Title: Tab1 – TGF-beta activated kinase 1/MAP3K7 binding protein 1, Rattus norvegicus

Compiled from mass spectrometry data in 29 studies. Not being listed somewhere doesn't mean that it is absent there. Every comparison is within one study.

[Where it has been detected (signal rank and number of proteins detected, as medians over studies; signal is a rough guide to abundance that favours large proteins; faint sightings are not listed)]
PC12 cells: #1400 of 3900 (1 study)
prostate: #2000 of 3900 (1 study)
heart primordium: #2800 of 7200 (1 study)
primitive heart tube: #2900 of 7100 (1 study)
frontal cortex: #2600 of 4800 (1 study)
INS-1E cells: #4000 of 10000 (1 study)
thymus: #2500 of 3800 (1 study)
cortical neurons: #2900 of 4700 (1 study)
neurointermediate lobe of pituitary: #3600 of 7400 (2 studies)
cardiomyocytes: #2700 of 4000 (1 study)
INS-1 cells: #3000 of 5000 (1 study)
Sertoli cells: #2900 of 4400 (1 study)
cerebellum molecular layer: #3100 of 5100 (1 study)
spinal cord: #3800 of 6700 (2 studies, 3500 to 4000)
heart: #3800 of 6500 (2 studies, 3700 to 3900)
submandibular gland: #3200 of 4700 (1 study)
cerebellar white matter: #3300 of 4900 (1 study)
nucleus accumbens: #3700 of 5900 (2 studies, 3000 to 4400)
NR8383 cells: #3800 of 6000 (1 study)
right atrium: #3900 of 5700 (1 study)
left atrium: #3900 of 5600 (1 study)
hippocampus: #4600 of 8000 (3 studies, 3800 to 5100)
cultured neuronal cells: #4200 of 6300 (1 study)
glomerulus: #4200 of 6200 (1 study)
bone marrow mesenchymal stromal cells: #4700 of 7300 (1 study)

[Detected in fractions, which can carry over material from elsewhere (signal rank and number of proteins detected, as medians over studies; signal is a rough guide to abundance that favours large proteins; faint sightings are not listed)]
INS-1E cells, cytoplasm: #1900 of 6800 (1 study)

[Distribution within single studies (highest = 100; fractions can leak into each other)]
fractions of INS-1E cells: cytoplasm 100, whole 36, nucleus 7, membranes 3

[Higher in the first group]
7-day myotubes vs undifferentiated myoblasts — membrane-enriched fraction of rat L6 myoblast cell line differentiated into myotubes — 1.4x (n=3)

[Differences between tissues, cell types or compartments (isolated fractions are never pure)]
cytoplasm vs total lysate — Rattus norvegicus INS-1E cells — 2.1x higher (n=3)
membrane fraction vs total lysate — Rattus norvegicus INS-1E cells — 12x lower (n=3)
nucleus vs total lysate — Rattus norvegicus INS-1E cells — 5.5x lower (n=3)